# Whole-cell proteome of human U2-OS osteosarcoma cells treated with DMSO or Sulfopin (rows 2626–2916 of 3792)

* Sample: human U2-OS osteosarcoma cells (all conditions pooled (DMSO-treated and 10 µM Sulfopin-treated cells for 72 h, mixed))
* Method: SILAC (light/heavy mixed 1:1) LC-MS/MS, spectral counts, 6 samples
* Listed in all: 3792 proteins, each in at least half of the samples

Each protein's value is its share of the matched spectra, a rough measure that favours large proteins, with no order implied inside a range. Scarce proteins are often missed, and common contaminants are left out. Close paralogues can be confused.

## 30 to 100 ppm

| gene | protein |
| --- | --- |
| ABHD11 | sn-1-specific diacylglycerol lipase ABHD11 |
| ABHD12 | Lysophosphatidylserine lipase ABHD12 |
| ACOT13 | Acyl-coenzyme A thioesterase 13 |
| ACTR10 | Actin-related protein 10 |
| ACTR5 | Actin-related protein 5 |
| ALG1 | Chitobiosyldiphosphodolichol beta-mannosyltransferase |
| ALG9 | Alpha-1,2-mannosyltransferase ALG9 |
| ARHGAP5 | Rho GTPase-activating protein 5 |
| ARHGEF7/ARHGEF6 | Rho guanine nucleotide exchange factor 7 |
| ARL1 | ADP-ribosylation factor-like protein 1 |
| ASAP1 | Arf-GAP with SH3 domain, ANK repeat and PH domain-containing protein 1 |
| ASF1A | Histone chaperone ASF1A |
| ASL | Argininosuccinate lyase |
| ATAD1 | Outer mitochondrial transmembrane helix translocase |
| ATAD3B | ATPase family AAA domain-containing protein 3B |
| ATOX1 | Copper transport protein ATOX1 |
| ATPAF1 | ATP synthase mitochondrial F1 complex assembly factor 1 |
| ATRIP | ATR-interacting protein |
| BAG5 | BAG family molecular chaperone regulator 5 |
| BANF1 | Barrier-to-autointegration factor |
| BARGIN/SH3BP1 | Bargin |
| BAZ2A | Bromodomain adjacent to zinc finger domain protein 2A |
| BCAM | Basal cell adhesion molecule |
| C12orf57 | Protein C10 |
| C1orf174 | UPF0688 protein C1orf174 |
| C3orf38 | Uncharacterized protein C3orf38 |
| CADM1 | Cell adhesion molecule 1 |
| CALM1/CALM2/CALM3 | Calmodulin-1 |
| CBS | Cystathionine beta-synthase |
| CD2BP2 | CD2 antigen cytoplasmic tail-binding protein 2 |
| CD99L2 | CD99 antigen-like protein 2 |
| CDA | Cytidine deaminase |
| CDAN1 | Codanin-1 |
| CDKN2AIPNL | CDKN2AIP N-terminal-like protein |
| CEP41 | Centrosomal protein of 41 kDa |
| CEP97 | Centrosomal protein of 97 kDa |
| CHMP5 | Charged multivesicular body protein 5 |
| COQ9 | Ubiquinone biosynthesis protein COQ9, mitochondrial |
| COX5A | Cytochrome c oxidase subunit 5A, mitochondrial |
| CRABP2 | Cellular retinoic acid-binding protein 2 |
| CRIP2 | Cysteine-rich protein 2 |
| CRYAB | Alpha-crystallin B chain |
| CTBP1 | C-terminal-binding protein 1 |
| DCP1A | mRNA-decapping enzyme 1A |
| DCPS | m7GpppX diphosphatase |
| DCTN3 | Dynactin subunit 3 |
| DDI2 | Protein DDI1 homolog 2 |
| DDX41 | Probable ATP-dependent RNA helicase DDX41 |
| DDX51 | ATP-dependent RNA helicase DDX51 |
| DHODH | Dihydroorotate dehydrogenase (quinone), mitochondrial |
| DHRS12 | Dehydrogenase/reductase SDR family member 12 |
| DNAJC1 | DnaJ homolog subfamily C member 1 |
| DNAJC8 | DnaJ homolog subfamily C member 8 |
| DNPH1 | 5-hydroxymethyl-dUMP N-hydrolase |
| DPY19L1/DPY19L2 | Protein C-mannosyl-transferase DPY19L1 |
| EIF1AD | Probable RNA-binding protein EIF1AD |
| EPS15 | Epidermal growth factor receptor substrate 15 |
| ERAP1 | Endoplasmic reticulum aminopeptidase 1 |
| ESYT2 | Extended synaptotagmin-2 |
| FAT3 | Protocadherin Fat 3 |
| FBXO22 | F-box only protein 22 |
| FBXO30 | F-box only protein 30 |
| FKBP15 | FK506-binding protein 15 |
| FMR1 | Fragile X messenger ribonucleoprotein 1 |
| FNBP4 | Formin-binding protein 4 |
| FNTB | Protein farnesyltransferase subunit beta |
| GABARAPL2 | Gamma-aminobutyric acid receptor-associated protein-like 2 |
| GABPA | GA-binding protein alpha chain |
| GALK1 | Galactokinase |
| GAMT | Guanidinoacetate N-methyltransferase |
| GCC2 | GRIP and coiled-coil domain-containing protein 2 |
| GEMIN2 | Gem-associated protein 2 |
| GLB1 | Beta-galactosidase |
| GNAI1 | Guanine nucleotide-binding protein G(i) subunit alpha-1 |
| GNG12 | Guanine nucleotide-binding protein G(I)/G(S)/G(O) subunit gamma-12 |
| GNL3L | Guanine nucleotide-binding protein-like 3-like protein |
| GOLGB1 | Golgin subfamily B member 1 |
| GPN1 | GPN-loop GTPase 1 |
| GRIPAP1 | GRIP1-associated protein 1 |
| GTF2F2 | General transcription factor IIF subunit 2 |
| GTF3C5 | General transcription factor 3C polypeptide 5 |
| GXYLT1 | Glucoside xylosyltransferase 1 |
| HAGH | Hydroxyacylglutathione hydrolase, mitochondrial |
| HARS2 | Histidine--tRNA ligase, mitochondrial |
| HDHD2 | Haloacid dehalogenase-like hydrolase domain-containing protein 2 |
| HEXB | Beta-hexosaminidase subunit beta |
| HEXIM1 | Protein HEXIM1 |
| HIKESHI | Protein Hikeshi |
| HMCES | Abasic site processing protein HMCES |
| HS1BP3 | HCLS1-binding protein 3 |
| HSPA13 | Heat shock 70 kDa protein 13 |
| IFRD2 | Interferon-related developmental regulator 2 |
| INTS10 | Integrator complex subunit 10 |
| INTS11 | Integrator complex subunit 11 |
| INTS3 | Integrator complex subunit 3 |
| IRF2BPL | Probable E3 ubiquitin-protein ligase IRF2BPL |
| KANK2 | KN motif and ankyrin repeat domain-containing protein 2 |
| KIF15 | Kinesin-like protein KIF15 |
| KIF21A | Kinesin-like protein KIF21A |
| KIF3A | Kinesin-like protein KIF3A |
| KNOP1 | Lysine-rich nucleolar protein 1 |
| KRI1 | Protein KRI1 homolog |
| L2HGDH | L-2-hydroxyglutarate dehydrogenase, mitochondrial |
| LAMA2 | Laminin subunit alpha-2 |
| LAMB3 | Laminin subunit beta-3 |
| LAMC1 | Laminin subunit gamma-1 |
| LPIN1 | Phosphatidate phosphatase LPIN1 |
| LSM1 | U6 snRNA-associated Sm-like protein LSm1 |
| LSM3 | U6 snRNA-associated Sm-like protein LSm3 |
| LTV1 | Protein LTV1 homolog |
| LUC7L | Putative RNA-binding protein Luc7-like 1 |
| MAIP1 | m-AAA protease-interacting protein 1, mitochondrial |
| MAPK8/MAPK9/MAPK10 | Mitogen-activated protein kinase 8 |
| MAPRE2 | Microtubule-associated protein RP/EB family member 2 |
| MBD3 | Methyl-CpG-binding domain protein 3 |
| MCU | Calcium uniporter protein, mitochondrial |
| MED14 | Mediator of RNA polymerase II transcription subunit 14 |
| MED20 | Mediator of RNA polymerase II transcription subunit 20 |
| MEF2D | Myocyte-specific enhancer factor 2D |
| MIS18A | Protein Mis18-alpha |
| MNAT1 | CDK-activating kinase assembly factor MAT1 |
| MON2 | Protein MON2 homolog |
| MORF4L1 | Mortality factor 4-like protein 1 |
| MPDU1 | Mannose-P-dolichol utilization defect 1 protein |
| MRPL10 | Large ribosomal subunit protein uL10m |
| MRPL9 | Large ribosomal subunit protein bL9m |
| MRPS30 | Large ribosomal subunit protein mL65 |
| MSI1/MSI2 | RNA-binding protein Musashi homolog 1 |
| MTA3 | Metastasis-associated protein MTA3 |
| MTMR2 | Phosphatidylinositol-3,5-bisphosphate 3-phosphatase MTMR2 |
| MYADM | Myeloid-associated differentiation marker |
| MYEF2 | Myelin expression factor 2 |
| NAA35 | N-alpha-acetyltransferase 35, NatC auxiliary subunit |
| NACC2/NACC1 | Nucleus accumbens-associated protein 2 |
| NAF1 | H/ACA ribonucleoprotein complex non-core subunit NAF1 |
| NAGA | Alpha-N-acetylgalactosaminidase |
| NCOR2 | Nuclear receptor corepressor 2 |
| NDUFB9 | NADH dehydrogenase [ubiquinone] 1 beta subcomplex subunit 9 |
| NDUFS8 | NADH dehydrogenase [ubiquinone] iron-sulfur protein 8, mitochondrial |
| NEDD1 | Protein NEDD1 |
| NEDD4 | E3 ubiquitin-protein ligase NEDD4 |
| NEK9 | Serine/threonine-protein kinase Nek9 |
| NEXN | Nexilin |
| NF1 | Neurofibromin |
| NIPSNAP3A | Protein NipSnap homolog 3A |
| NMT2 | Glycylpeptide N-tetradecanoyltransferase 2 |
| NSMCE2 | E3 SUMO-protein ligase NSE2 |
| NT5DC2 | 5'-nucleotidase domain-containing protein 2 |
| NUMBL | Numb-like protein |
| NUP210 | Nuclear pore membrane glycoprotein 210 |
| NUP58 | Nucleoporin p58/p45 |
| ORMDL2/ORMDL1 | ORM1-like protein 2 |
| OSTC | Oligosaccharyltransferase complex subunit OSTC |
| PARD3/PARD3B | Partitioning defective 3 homolog |
| PARP4 | Protein mono-ADP-ribosyltransferase PARP4 |
| PDE12 | 2',5'-phosphodiesterase 12 |
| PEF1 | Peflin |
| PFDN2 | Prefoldin subunit 2 |
| PFKFB2/PFKFB1/PFKFB4 | 6-phosphofructo-2-kinase/fructose-2,6-bisphosphatase 2 |
| PHPT1 | 14 kDa phosphohistidine phosphatase |
| PIP4K2C | Phosphatidylinositol 5-phosphate 4-kinase type-2 gamma |
| PITRM1 | Presequence protease, mitochondrial |
| PLEK2 | Pleckstrin-2 |
| PNO1 | RNA-binding protein PNO1 |
| POLE | DNA polymerase epsilon catalytic subunit A |
| POLR1D | DNA-directed RNA polymerases I and III subunit RPAC2 |
| POLR2L | DNA-directed RNA polymerases I, II, and III subunit RPABC5 |
| POLR3C | DNA-directed RNA polymerase III subunit RPC3 |
| POLR3F | DNA-directed RNA polymerase III subunit RPC6 |
| POLRMT | DNA-directed RNA polymerase, mitochondrial |
| PON2 | Serum paraoxonase/arylesterase 2 |
| PPHLN1 | Periphilin-1 |
| PPIG | Peptidyl-prolyl cis-trans isomerase G |
| PPIL4 | Peptidyl-prolyl cis-trans isomerase-like 4 |
| PPOX | Protoporphyrinogen oxidase |
| PPP4R3B | Serine/threonine-protein phosphatase 4 regulatory subunit 3B |
| PPP6R3 | Serine/threonine-protein phosphatase 6 regulatory subunit 3 |
| PREB | Guanine nucleotide-exchange factor SEC12 |
| PREPL | Prolyl endopeptidase-like |
| PRKAB1 | 5'-AMP-activated protein kinase subunit beta-1 |
| PRKACA | cAMP-dependent protein kinase catalytic subunit alpha |
| PRKAR2B | cAMP-dependent protein kinase type II-beta regulatory subunit |
| PRP4K | Serine/threonine-protein kinase PRP4 homolog |
| PSMB9 | Proteasome subunit beta type-9 |
| PSMG3 | Proteasome assembly chaperone 3 |
| PTBP3 | Polypyrimidine tract-binding protein 3 |
| PTGR3 | Prostaglandin reductase 3 |
| Q6ZSR9 | Uncharacterized protein FLJ45252 |
| QPRT | Nicotinate-nucleotide pyrophosphorylase [carboxylating] |
| RAB13 | Ras-related protein Rab-13 |
| RAB15/RAB8A | Ras-related protein Rab-15 |
| RAB3B | Ras-related protein Rab-3B |
| RAB8B | Ras-related protein Rab-8B |
| RAD18 | E3 ubiquitin-protein ligase RAD18 |
| RAP1BL/RAB3D/RAP1B | Ras-related protein Rap-1b-like protein |
| RAPGEF6 | Rap guanine nucleotide exchange factor 6 |
| RAPH1 | Ras-associated and pleckstrin homology domains-containing protein 1 |
| RBM15 | RNA-binding protein 15 |
| RBM7 | RNA-binding protein 7 |
| RBX1 | E3 ubiquitin-protein ligase RBX1 |
| RCC1L | RCC1-like G exchanging factor-like protein |
| REEP5 | Receptor expression-enhancing protein 5 |
| RFT1 | Man(5)GlcNAc(2)-PP-dolichol translocation protein RFT1 |
| RHEB | GTP-binding protein Rheb |
| RIN1 | Ras and Rab interactor 1 |
| RIOX2 | Ribosomal oxygenase 2 |
| RNF126 | E3 ubiquitin-protein ligase RNF126 |
| RPL22L1 | Ribosomal protein eL22-like |
| RPP40 | Ribonuclease P protein subunit p40 |
| RPS6KA3 | Ribosomal protein S6 kinase alpha-3 |
| RPUSD2 | Pseudouridylate synthase RPUSD2 |
| RRAS | Ras-related protein R-Ras |
| RRP1 | Ribosomal RNA processing protein 1 homolog A |
| RSF1 | Remodeling and spacing factor 1 |
| RSRC2 | Arginine/serine-rich coiled-coil protein 2 |
| RTN3 | Reticulon-3 |
| SARNP | SAP domain-containing ribonucleoprotein |
| SCAF11 | Protein SCAF11 |
| SCAMP1 | Secretory carrier-associated membrane protein 1 |
| SCARB2 | Lysosome membrane protein 2 |
| SDAD1 | Protein SDA1 homolog |
| SDC4 | Syndecan-4 |
| SEC14L2/SEC14L3 | SEC14-like protein 2 |
| SEPTIN5 | Septin-5 |
| SERPINI2/SERPINB1/SERPINB9 | Serpin I2 |
| SH3KBP1 | SH3 domain-containing kinase-binding protein 1 |
| SHCBP1 | SHC SH2 domain-binding protein 1 |
| SHTN1 | Shootin-1 |
| SLAIN2 | SLAIN motif-containing protein 2 |
| SLC12A2 | Solute carrier family 12 member 2 |
| SLC12A5/SLC12A6/SLC12A4 | Solute carrier family 12 member 5 |
| SLC35A4 | SLC35A4 upstream open reading frame protein |
| SLC35F2 | Solute carrier family 35 member F2 |
| SLFN5 | Schlafen family member 5 |
| SMAP | Small acidic protein |
| SMG1 | Serine/threonine-protein kinase SMG1 |
| SMNDC1 | Survival of motor neuron-related-splicing factor 30 |
| SMPD4 | Sphingomyelin phosphodiesterase 4 |
| SNRNP27 | U4/U6.U5 small nuclear ribonucleoprotein 27 kDa protein |
| SNTB2 | Beta-2-syntrophin |
| SNX18 | Sorting nexin-18 |
| SNX3 | Sorting nexin-3 |
| SPTLC1 | Serine palmitoyltransferase 1 |
| SRFBP1 | Serum response factor-binding protein 1 |
| SRGAP2/SRGAP2C/SRGAP2B/… | SLIT-ROBO Rho GTPase-activating protein 2 |
| SRPK2 | SRSF protein kinase 2 |
| STAG1 | Cohesin subunit SA-1 |
| STRN3/STRN4 | Striatin-3 |
| STX8 | Syntaxin-8 |
| SUMO1P1/SUMO1 | Small ubiquitin-related modifier 5 |
| TACC1 | Transforming acidic coiled-coil-containing protein 1 |
| TBC1D5 | TBC1 domain family member 5 |
| TBPL1 | TATA box-binding protein-like 1 |
| TENM3 | Teneurin-3 |
| TEX264 | Testis-expressed protein 264 |
| THBS2/THBS3 | Thrombospondin-2 |
| THUMPD3 | tRNA (guanine(6)-N(2))-methyltransferase THUMP3 |
| TIMMDC1 | Complex I assembly factor TIMMDC1, mitochondrial |
| TLK2/TLK1 | Serine/threonine-protein kinase tousled-like 2 |
| TMED1 | Transmembrane emp24 domain-containing protein 1 |
| TMED5 | Transmembrane emp24 domain-containing protein 5 |
| TMEM14C | Transmembrane protein 14C |
| TNPO2 | Transportin-2 |
| TOE1 | Target of EGR1 protein 1 |
| TOLLIP | Toll-interacting protein |
| TOMM5 | Mitochondrial import receptor subunit TOM5 homolog |
| TRAF2 | TNF receptor-associated factor 2 |
| TRIML2 | Probable E3 ubiquitin-protein ligase TRIML2 |
| TXNDC12 | Thioredoxin domain-containing protein 12 |
| UBE2G2 | Ubiquitin-conjugating enzyme E2 G2 |
| UBE2L6 | Ubiquitin/ISG15-conjugating enzyme E2 L6 |
| UBXN4 | UBX domain-containing protein 4 |
| UBXN7 | UBX domain-containing protein 7 |
| UFC1 | Ubiquitin-fold modifier-conjugating enzyme 1 |
| UFSP2 | Ufm1-specific protease 2 |
| UNC119B | Protein unc-119 homolog B |
| UQCRQ | Cytochrome b-c1 complex subunit 8 |
| VAMP7 | Vesicle-associated membrane protein 7 |
| VKORC1L1 | Vitamin K epoxide reductase complex subunit 1-like protein 1 |
| VPS16 | Vacuolar protein sorting-associated protein 16 homolog |
| VPS25 | Vacuolar protein-sorting-associated protein 25 |
| WAPL | Wings apart-like protein homolog |
| WASHC4 | WASH complex subunit 4 |
| WDR33 | pre-mRNA 3' end processing protein WDR33 |
| WDR44 | WD repeat-containing protein 44 |
| ZC3H11B/ZC3H11A | Zinc finger CCCH domain-containing protein 11B |
| ZC3H18 | Zinc finger CCCH domain-containing protein 18 |
| ZC3H4 | Zinc finger CCCH domain-containing protein 4 |
| ZMYM3 | Zinc finger MYM-type protein 3 |
| ZNF428 | Zinc finger protein 428 |
| ZNF622 | Cytoplasmic 60S subunit biogenesis factor ZNF622 |